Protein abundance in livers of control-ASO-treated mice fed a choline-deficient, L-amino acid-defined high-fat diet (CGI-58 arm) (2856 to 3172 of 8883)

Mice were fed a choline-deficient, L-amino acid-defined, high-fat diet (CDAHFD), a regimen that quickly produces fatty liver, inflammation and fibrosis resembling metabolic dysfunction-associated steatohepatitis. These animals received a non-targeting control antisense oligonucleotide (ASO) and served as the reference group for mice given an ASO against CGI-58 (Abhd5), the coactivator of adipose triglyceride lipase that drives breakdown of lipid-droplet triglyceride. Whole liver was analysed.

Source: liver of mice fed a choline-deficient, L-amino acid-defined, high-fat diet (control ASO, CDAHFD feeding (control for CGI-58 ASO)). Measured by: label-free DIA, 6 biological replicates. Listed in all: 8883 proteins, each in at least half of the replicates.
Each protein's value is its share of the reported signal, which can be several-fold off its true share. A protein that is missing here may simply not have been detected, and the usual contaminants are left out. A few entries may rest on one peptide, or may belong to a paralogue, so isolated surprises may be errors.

2856. Slc27a4 Long-chain fatty acid transport protein 4 [18 ppm]
2857. Nt5e 5'-nucleotidase [18 ppm]
2858. Kif1b Kinesin-like protein KIF1B [18 ppm]
2859. Sec24b Sec24 related gene family, member B (S. cerevisiae) [18 ppm]
2860. Atp2b1/Atp2b4 Plasma membrane calcium-transporting ATPase 1 [18 ppm]
2861. Atp6v0a1 V-type proton ATPase 116 kDa subunit a 1 [18 ppm]
2862. Parp12 Protein mono-ADP-ribosyltransferase PARP12 [18 ppm]
2863. Trir Telomerase RNA component interacting RNase [18 ppm]
2864. Tpte Transmembrane phosphatase with tensin homology [18 ppm]
2865. Bloc1s3 Biogenesis of lysosome-related organelles complex 1 subunit 3 [18 ppm]
2866. Nhlrc3 NHL repeat-containing protein 3 [18 ppm]
2867. Bcs1l Mitochondrial chaperone BCS1 [18 ppm]
2868. Myef2 Myelin expression factor 2 [18 ppm]
2869. Rbm12 RNA-binding protein 12 [18 ppm]
2870. Slc22a7 Solute carrier family 22 member 7 [18 ppm]
2871. Snx12 Sorting nexin-12 [18 ppm]
2872. Plekha6 Pleckstrin homology domain-containing family A member 6 [18 ppm]
2873. Bst2 Bone marrow stromal antigen 2 [18 ppm]
2874. Mrps17 Small ribosomal subunit protein uS17m [18 ppm]
2875. Golgb1 Golgi autoantigen, golgin subfamily b, macrogolgin 1 [18 ppm]
2876. Exosc6 Exosome complex component MTR3 [17 ppm]
2877. Saraf Store-operated calcium entry-associated regulatory factor [17 ppm]
2878. Wrnip1 ATPase WRNIP1 [17 ppm]
2879. Hmga1 High mobility group protein HMG-I/HMG-Y [17 ppm]
2880. FRRS1 Ferric-chelate reductase 1 [17 ppm]
2881. Mtpn Myotrophin [17 ppm]
2882. Nop2 28S rRNA (cytosine-C(5))-methyltransferase [17 ppm]
2883. Atxn7l3b Ataxin-7-like protein 3B [17 ppm, found in 5 of 6]
2884. Atp9b Probable phospholipid-transporting ATPase IIB [17 ppm]
2885. Dhrs11 Dehydrogenase/reductase SDR family member 11 [17 ppm]
2886. Nt5c2 Cytosolic purine 5'-nucleotidase [17 ppm]
2887. Cavin1 Caveolae-associated protein 1 [17 ppm]
2888. Dsc2 Desmocollin-2 [17 ppm]
2889. Rcn1 Reticulocalbin-1 [17 ppm]
2890. Prkra Interferon-inducible double-stranded RNA-dependent protein kinase activator A [17 ppm]
2891. Slc30a7 Zinc transporter 7 [17 ppm]
2892. Erc1 ELKS/Rab6-interacting/CAST family member 1 [17 ppm]
2893. Flad1 FAD synthase [17 ppm]
2894. Epb41l5 Band 4.1-like protein 5 [17 ppm]
2895. Dnajc7 DnaJ homolog subfamily C member 7 [17 ppm]
2896. Skic8 Superkiller complex protein 8 [17 ppm]
2897. Mrpl3 Large ribosomal subunit protein uL3m [17 ppm]
2898. Clcc1 Chloride channel CLIC-like protein 1 [17 ppm]
2899. Osgep tRNA N6-adenosine threonylcarbamoyltransferase [17 ppm]
2900. Exosc8 Exosome complex component RRP43 [17 ppm]
2901. Gbp6 Guanylate-binding protein 6 [17 ppm]
2902. Tsc22d3 TSC22 domain family protein 3 [17 ppm]
2903. Mrps35 Small ribosomal subunit protein mS35 [17 ppm]
2904. Slc25a17 Peroxisomal membrane protein PMP34 [17 ppm]
2905. Hdgfl3/Hdgfl2 Hepatoma-derived growth factor-related protein 3 [17 ppm]
2906. Rbx1 E3 ubiquitin-protein ligase RBX1 [17 ppm]
2907. Cadm1 Cell adhesion molecule 1 [17 ppm]
2908. Nup205 Nucleoporin 205 [17 ppm]
2909. Ifi204 Interferon-activable protein 204 [17 ppm]
2910. Jak1 Tyrosine-protein kinase JAK1 [17 ppm]
2911. Parl Presenilin-associated rhomboid-like protein, mitochondrial [17 ppm]
2912. Gnai3 Guanine nucleotide-binding protein G(i) subunit alpha-3 [17 ppm]
2913. Mpdz Multiple PDZ domain protein [17 ppm]
2914. Galk2 N-acetylgalactosamine kinase [17 ppm]
2915. Pkp2 Plakophilin-2 [17 ppm]
2916. Spag9 C-Jun-amino-terminal kinase-interacting protein 4 [17 ppm]
2917. Hook3 Protein Hook homolog 3 [17 ppm]
2918. Cars2 Probable cysteine--tRNA ligase, mitochondrial [17 ppm]
2919. Saa4 Serum amyloid A-4 protein [17 ppm]
2920. Afg2a ATPase family gene 2 protein homolog A [17 ppm]
2921. Ipo4 Importin-4 [17 ppm]
2922. Pttg1ip Pituitary tumor-transforming gene 1 protein-interacting protein [17 ppm]
2923. Cul3 Cullin-3 [17 ppm]
2924. Ccdc51 Mitochondrial potassium channel [17 ppm]
2925. Zfpl1 Zinc finger protein-like 1 [17 ppm]
2926. Mrpl27 Large ribosomal subunit protein bL27m [17 ppm]
2927. Ptp4a1/Ptp4a2 Protein tyrosine phosphatase type IVA 1 [17 ppm]
2928. Rab3gap2 Rab3 GTPase-activating protein non-catalytic subunit [17 ppm]
2929. Mrps24 Small ribosomal subunit protein uS3m [17 ppm]
2930. Brcc3dc/Brcc3 Lys-63-specific deubiquitinase BRCC36-like [17 ppm]
2931. Sorbs3 Vinexin [17 ppm]
2932. Lsm14a Protein LSM14 homolog A [17 ppm]
2933. Helz2 3'-5' exoribonuclease HELZ2 [17 ppm]
2934. Gvin1 Interferon-induced very large GTPase 1 [17 ppm]
2935. Prrc2c Protein PRRC2C [17 ppm]
2936. Hax1 HCLS1-associated protein X-1 [17 ppm]
2937. Aspscr1 Tether containing UBX domain for GLUT4 [17 ppm]
2938. Cfd Complement factor D [17 ppm]
2939. Bacc1 BPTF-associated chromatin complex component 1 [17 ppm]
2940. Exoc7 Exocyst complex component 7 [17 ppm]
2941. Ubac1 Ubiquitin-associated domain-containing protein 1 [17 ppm]
2942. Msrb1 Methionine-R-sulfoxide reductase B1 [17 ppm]
2943. Golga2 Golgin subfamily A member 2 [17 ppm]
2944. Rhot2 Mitochondrial Rho GTPase 2 [17 ppm]
2945. Dab2 Disabled homolog 2 [17 ppm]
2946. Pard3 Partitioning defective 3 homolog [17 ppm]
2947. Arhgef12 Rho guanine nucleotide exchange factor 12 [17 ppm]
2948. Adprs ADP-ribosylhydrolase ARH3 [17 ppm]
2949. Plvap Plasmalemma vesicle-associated protein [17 ppm]
2950. Arfgef1/Arfgef2 Brefeldin A-inhibited guanine nucleotide-exchange protein 1 [17 ppm]
2951. Fbln5 Fibulin-5 [17 ppm]
2952. Pde12 2',5'-phosphodiesterase 12 [17 ppm]
2953. Ctso Cathepsin O [17 ppm]
2954. Gbf1 Golgi-specific brefeldin A-resistance guanine nucleotide exchange factor 1 [17 ppm]
2955. Stx12 Syntaxin-12 [17 ppm]
2956. Dnajc13 DnaJ heat shock protein family (Hsp40) member C13 [17 ppm]
2957. Bak1 Bcl-2 homologous antagonist/killer [17 ppm]
2958. Oasl1 2'-5'-oligoadenylate synthase-like protein 1 [17 ppm]
2959. Mrpl20 Large ribosomal subunit protein bL20m [17 ppm]
2960. Ddah2 Putative hydrolase DDAH2 [17 ppm]
2961. Gbp4/Gbp6 Guanylate-binding protein 4 [17 ppm]
2962. Pusl1 tRNA pseudouridine synthase-like 1 [17 ppm]
2963. Ascc2 Activating signal cointegrator 1 complex subunit 2 [17 ppm]
2964. Dmd Dystrophin [17 ppm]
2965. Rars2 Probable arginine--tRNA ligase, mitochondrial [17 ppm]
2966. Clns1a Methylosome subunit pICln [17 ppm]
2967. Fscn1 Fascin [17 ppm]
2968. Dctpp1 dCTP pyrophosphatase 1 [17 ppm]
2969. Supv3l1 ATP-dependent RNA helicase SUPV3L1, mitochondrial [17 ppm]
2970. Dennd10 DENN domain-containing protein 10 [17 ppm]
2971. Ldhb L-lactate dehydrogenase B chain [17 ppm]
2972. Errfi1 ERBB receptor feedback inhibitor 1 [17 ppm]
2973. Tmem106b Transmembrane protein 106B [17 ppm]
2974. Mtfr1l Mitochondrial fission regulator 1-like [17 ppm]
2975. Trappc3 Trafficking protein particle complex subunit 3 [17 ppm]
2976. Orm2 Alpha-1-acid glycoprotein 2 [17 ppm]
2977. Tex2 Testis-expressed protein 2 [17 ppm]
2978. Dcun1d1 DCN1-like protein 1 [17 ppm]
2979. Dpm3 Dolichol-phosphate mannosyltransferase subunit 3 [17 ppm]
2980. Abcd1 ATP-binding cassette sub-family D member 1 [17 ppm]
2981. Ripk1 Receptor-interacting serine/threonine-protein kinase 1 [17 ppm]
2982. F12 Coagulation factor XII [17 ppm]
2983. Cpsf1 Cleavage and polyadenylation specificity factor subunit 1 [16 ppm]
2984. Selenoh Selenoprotein H [16 ppm]
2985. Stxbp2 Syntaxin-binding protein 2 [16 ppm]
2986. Phgdh D-3-phosphoglycerate dehydrogenase [16 ppm]
2987. Plekho2 Pleckstrin homology domain-containing family O member 2 [16 ppm]
2988. Dnajc2 DnaJ homolog subfamily C member 2 [16 ppm]
2989. Nup58 Nucleoporin p58/p45 [16 ppm]
2990. Snw1 SNW domain-containing protein 1 [16 ppm]
2991. Cdk5 Cyclin-dependent kinase 5 [16 ppm]
2992. Erg28 Ergosterol biosynthetic protein 28 homolog [16 ppm]
2993. Dtd2 D-aminoacyl-tRNA deacylase 2 [16 ppm]
2994. Ptprd/Ptprf Receptor-type tyrosine-protein phosphatase delta [16 ppm]
2995. Mrpl40 Large ribosomal subunit protein mL40 [16 ppm]
2996. Plekha5 Pleckstrin homology domain containing, family A member 5 [16 ppm]
2997. Pin4 Peptidyl-prolyl cis-trans isomerase NIMA-interacting 4 [16 ppm]
2998. Ppp1r12a Protein phosphatase 1 regulatory subunit 12A [16 ppm]
2999. Septin10 Septin-10 [16 ppm]
3000. Bad Bcl2-associated agonist of cell death [16 ppm]
3001. Atp1a2 Sodium/potassium-transporting ATPase subunit alpha-2 [16 ppm]
3002. Rdh13 Retinol dehydrogenase 13 [16 ppm]
3003. Rragc Ras-related GTP-binding protein C [16 ppm]
3004. Skic3 Superkiller complex protein 3 [16 ppm]
3005. Mtss1 Protein MTSS 1 [16 ppm]
3006. Purb Transcriptional regulator protein Pur-beta [16 ppm]
3007. Rps6kb2 Ribosomal protein S6 kinase beta-2 [16 ppm]
3008. Cdo1 Cysteine dioxygenase type 1 [16 ppm]
3009. Xrcc6 X-ray repair cross-complementing protein 6 [16 ppm]
3010. Tcerg1 Transcription elongation regulator 1 [16 ppm]
3011. Supt4h1a/Supt4h1b Transcription elongation factor SPT4-A [16 ppm]
3012. Hspbp1 Hsp70-binding protein 1 [16 ppm]
3013. Lcmt1 Leucine carboxyl methyltransferase 1 [16 ppm]
3014. Rplp1 Large ribosomal subunit protein P1 [16 ppm]
3015. Mrpl1 Large ribosomal subunit protein uL1m [16 ppm]
3016. Eva1a Protein eva-1 homolog A [16 ppm]
3017. Cdk9 Cyclin-dependent kinase 9 [16 ppm]
3018. Myh14 Myosin-14 [16 ppm]
3019. Erbin Erbin [16 ppm]
3020. Supt5h Transcription elongation factor SPT5 [16 ppm]
3021. Slco1a4 Solute carrier organic anion transporter family member 1A4 [16 ppm]
3022. Mob2 MOB kinase activator 2 [16 ppm]
3023. Ccdc9/Ccdc9b Coiled-coil domain-containing protein 9 [16 ppm]
3024. Fkbp9 Peptidyl-prolyl cis-trans isomerase FKBP9 [16 ppm]
3025. Mtpap Poly(A) RNA polymerase, mitochondrial [16 ppm]
3026. Ndufa3 NADH dehydrogenase [ubiquinone] 1 alpha subcomplex subunit 3 [16 ppm]
3027. Cirbp Cold-inducible RNA-binding protein [16 ppm]
3028. Nfic Nuclear factor 1 C-type [16 ppm]
3029. Ublcp1 Ubiquitin-like domain-containing CTD phosphatase 1 [16 ppm]
3030. Rbm5/Rbm10 RNA-binding protein 5 [16 ppm]
3031. Sirt3 NAD-dependent protein deacetylase sirtuin-3 [16 ppm]
3032. Sh3glb1 Endophilin-B1 [16 ppm]
3033. Gopc Golgi-associated PDZ and coiled-coil motif-containing protein [16 ppm]
3034. Pithd1 PITH domain-containing protein 1 [16 ppm]
3035. Dcaf1 DDB1- and CUL4-associated factor 1 [16 ppm]
3036. Sema4g Semaphorin-4G [16 ppm]
3037. Macf1 Microtubule-actin cross-linking factor 1, isoforms 1/2/3/4 [16 ppm]
3038. Ccdc93 Coiled-coil domain-containing protein 93 [16 ppm]
3039. Tgtp1/Tgtp2 T-cell-specific guanine nucleotide triphosphate-binding protein 1 [16 ppm]
3040. Timm22 Mitochondrial import inner membrane translocase subunit Tim22 [16 ppm]
3041. Ppp4r3a Serine/threonine-protein phosphatase 4 regulatory subunit 3A [16 ppm]
3042. Nup62 Nuclear pore glycoprotein p62 [16 ppm]
3043. Unc119b/Unc119 Protein unc-119 homolog B [16 ppm]
3044. Cops7b COP9 signalosome complex subunit 7b [16 ppm]
3045. Rock1 Rho-associated protein kinase 1 [16 ppm]
3046. Amdhd2 N-acetylglucosamine-6-phosphate deacetylase [16 ppm]
3047. Fbln1 Fibulin-1 [16 ppm]
3048. Ncoa5 Nuclear receptor coactivator 5 [16 ppm]
3049. Stam2 Signal transducing adapter molecule 2 [16 ppm]
3050. Zranb2 Zinc finger Ran-binding domain-containing protein 2 [16 ppm]
3051. Mapkapk2 MAP kinase-activated protein kinase 2 [16 ppm]
3052. Srsf6 Serine/arginine-rich splicing factor 6 [16 ppm]
3053. Pnpla7 Patatin-like phospholipase domain-containing protein 7 [16 ppm]
3054. Mtm1 Myotubularin [16 ppm]
3055. Slc2a9 Solute carrier family 2, facilitated glucose transporter member 9 [16 ppm]
3056. Sdr39u1 Epimerase family protein SDR39U1 [16 ppm]
3057. Fgf1 Fibroblast growth factor 1 [16 ppm]
3058. Rxra Retinoic acid receptor RXR-alpha [16 ppm]
3059. Ears2 Nondiscriminating glutamyl-tRNA synthetase EARS2, mitochondrial [16 ppm]
3060. Itgav Integrin alpha-V [16 ppm]
3061. Cnn1 Calponin-1 [16 ppm, found in 5 of 6]
3062. Emc4 ER membrane protein complex subunit 4 [16 ppm]
3063. Csrp2 Cysteine and glycine-rich protein 2 [16 ppm]
3064. Mrps18c Small ribosomal subunit protein bS18m [16 ppm]
3065. Th Tyrosine 3-monooxygenase [16 ppm]
3066. Myo1d Unconventional myosin-Id [16 ppm]
3067. Snx4 Sorting nexin-4 [16 ppm]
3068. Dgat1 Diacylglycerol O-acyltransferase 1 [16 ppm]
3069. Rhoc Rho-related GTP-binding protein RhoC [16 ppm]
3070. Ccdc25 Coiled-coil domain-containing protein 25 [16 ppm]
3071. Arih1 E3 ubiquitin-protein ligase ARIH1 [16 ppm]
3072. Rrm1 Ribonucleoside-diphosphate reductase large subunit [16 ppm]
3073. Ptpn23 Tyrosine-protein phosphatase non-receptor type 23 [16 ppm]
3074. Ezr Ezrin [16 ppm]
3075. Mtrex Exosome RNA helicase MTR4 [16 ppm]
3076. Celf1 CUGBP Elav-like family member 1 [15 ppm]
3077. Eps15l1 Epidermal growth factor receptor substrate 15-like 1 [15 ppm]
3078. Klkb1 Plasma kallikrein [15 ppm]
3079. Cstf2 Cleavage stimulation factor subunit 2 [15 ppm]
3080. Mipep Mitochondrial intermediate peptidase [15 ppm]
3081. Map1s Microtubule-associated protein 1S [15 ppm]
3082. Entpd1 Ectonucleoside triphosphate diphosphohydrolase 1 [15 ppm]
3083. Mrpl44 Large ribosomal subunit protein mL44 [15 ppm]
3084. Pip4k2c Phosphatidylinositol 5-phosphate 4-kinase type-2 gamma [15 ppm]
3085. Pgghg Protein-glucosylgalactosylhydroxylysine glucosidase [15 ppm]
3086. Ifit3 Interferon-induced protein with tetratricopeptide repeats 3 [15 ppm]
3087. Mpi Mannose-6-phosphate isomerase [15 ppm]
3088. Gosr2 Golgi SNAP receptor complex member 2 [15 ppm]
3089. Tor1a Torsin-1A [15 ppm]
3090. Raph1 Ras association (RalGDS/AF-6) and pleckstrin homology domains 1 [15 ppm]
3091. Cnot10 CCR4-NOT transcription complex subunit 10 [15 ppm]
3092. Exosc2 Exosome complex component RRP4 [15 ppm]
3093. Cherp Calcium homeostasis endoplasmic reticulum protein [15 ppm]
3094. Larp4b La-related protein 4B [15 ppm]
3095. Rdh10 Retinol dehydrogenase 10 [15 ppm]
3096. Eml2 Echinoderm microtubule-associated protein-like 2 [15 ppm]
3097. Myadm Myeloid-associated differentiation marker [15 ppm]
3098. Znfx1 NFX1-type zinc finger-containing protein 1 [15 ppm]
3099. Proc Vitamin K-dependent protein C [15 ppm]
3100. Wdr91 WD repeat-containing protein 91 [15 ppm]
3101. Mcrip1 Mapk-regulated corepressor-interacting protein 1 [15 ppm]
3102. Heatr3 HEAT repeat-containing protein 3 [15 ppm]
3103. Pigk GPI-anchor transamidase [15 ppm]
3104. Ap3s1 AP-3 complex subunit sigma-1 [15 ppm]
3105. Vps51 Vacuolar protein sorting-associated protein 51 homolog [15 ppm]
3106. Commd5 COMM domain-containing protein 5 [15 ppm]
3107. Tbc1d8b TBC1 domain family member 8B [15 ppm]
3108. Ascc3 Activating signal cointegrator 1 complex subunit 3 [15 ppm]
3109. Mrpl53 Large ribosomal subunit protein mL53 [15 ppm]
3110. Rad21 Double-strand-break repair protein rad21 homolog [15 ppm]
3111. Tut7 Terminal uridylyltransferase 7 [15 ppm]
3112. Fxr2 RNA-binding protein FXR2 [15 ppm]
3113. Znrd2 Protein ZNRD2 [15 ppm]
3114. Cox7a2 Cytochrome c oxidase subunit 7A2, mitochondrial [15 ppm]
3115. Insr Insulin receptor [15 ppm]
3116. Gde1 Glycerophosphodiester phosphodiesterase 1 [15 ppm]
3117. Camp Cathelicidin antimicrobial peptide [15 ppm]
3118. Hopx Homeodomain-only protein [15 ppm]
3119. Ssr3 Translocon-associated protein subunit gamma [15 ppm]
3120. Pex11b Peroxisomal membrane protein 11B [15 ppm]
3121. Nudt14 Uridine diphosphate glucose pyrophosphatase NUDT14 [15 ppm]
3122. Atp6v0c V-type proton ATPase 16 kDa proteolipid subunit c [15 ppm]
3123. Plekhf1 Pleckstrin homology domain-containing family F member 1 [15 ppm]
3124. Ank1 Ankyrin-1 [15 ppm]
3125. Golim4 Golgi integral membrane protein 4 [15 ppm]
3126. Glg1 Golgi apparatus protein 1 [15 ppm]
3127. Ppp2r5d Serine/threonine-protein phosphatase 2A 56 kDa regulatory subunit [15 ppm]
3128. Chmp2a Charged multivesicular body protein 2a [15 ppm]
3129. Paf1 RNA polymerase II-associated factor 1 homolog [15 ppm]
3130. Vps35l VPS35 endosomal protein-sorting factor-like [15 ppm]
3131. Rcn3 Reticulocalbin-3 [15 ppm]
3132. Gla Alpha-galactosidase A [15 ppm]
3133. Pak1ip1 p21-activated protein kinase-interacting protein 1 [15 ppm]
3134. Tollip Toll-interacting protein [15 ppm]
3135. Cybb NADPH oxidase 2 [15 ppm]
3136. Fhit Bis(5'-adenosyl)-triphosphatase [15 ppm]
3137. Tgfbi Transforming growth factor-beta-induced protein ig-h3 [15 ppm]
3138. Nup155 Nuclear pore complex protein Nup155 [15 ppm]
3139. Xrn2 5'-3' exoribonuclease 2 [15 ppm]
3140. Saa1 Serum amyloid A-1 protein [15 ppm]
3141. Ubap2 Ubiquitin-associated protein 2 [15 ppm]
3142. Cyth1 Cytohesin-1 [15 ppm]
3143. Sdhd Succinate dehydrogenase [ubiquinone] cytochrome b small subunit, mitochondrial [15 ppm]
3144. Sphk2 Sphingosine kinase 2 [15 ppm]
3145. Ctbs Di-N-acetylchitobiase [15 ppm]
3146. Ldlr Low-density lipoprotein receptor [15 ppm]
3147. Pspc1 Paraspeckle component 1 [15 ppm]
3148. Hck Tyrosine-protein kinase HCK [15 ppm]
3149. Gprin3 G protein-regulated inducer of neurite outgrowth 3 [15 ppm]
3150. Rpe Ribulose-phosphate 3-epimerase [15 ppm]
3151. Cebpb CCAAT/enhancer-binding protein beta [15 ppm]
3152. Tmem70 Transmembrane protein 70, mitochondrial [15 ppm]
3153. Txlna Alpha-taxilin [15 ppm]
3154. Sympk Symplekin [15 ppm]
3155. Jpt2 Jupiter microtubule associated homolog 2 [15 ppm]
3156. Gltpd2 Glycolipid transfer protein domain-containing protein 2 [15 ppm]
3157. Actr1b Beta-centractin [15 ppm]
3158. Nudcd1 NudC domain-containing protein 1 [15 ppm]
3159. Rufy1 RUN and FYVE domain-containing protein 1 [15 ppm]
3160. Tspan31 Tetraspanin-31 [15 ppm]
3161. Qki KH domain-containing RNA-binding protein QKI [15 ppm]
3162. Slc39a14 Metal cation symporter ZIP14 [15 ppm]
3163. Strn Striatin [15 ppm]
3164. Triobp TRIO and F-actin-binding protein [15 ppm]
3165. Sun2 SUN domain-containing protein 2 [15 ppm]
3166. Hk3 Hexokinase-3 [15 ppm]
3167. Lxn Latexin [15 ppm]
3168. Krr1 KRR1 small subunit processome component homolog [15 ppm]
3169. Diaph2 Protein diaphanous homolog 2 [15 ppm]
3170. Ngly1 Peptide-N(4)-(N-acetyl-beta-glucosaminyl)asparagine amidase [15 ppm]
3171. Atxn2l Ataxin-2-like protein [15 ppm]
3172. Ahnak2 AHNAK nucleoprotein 2 [15 ppm]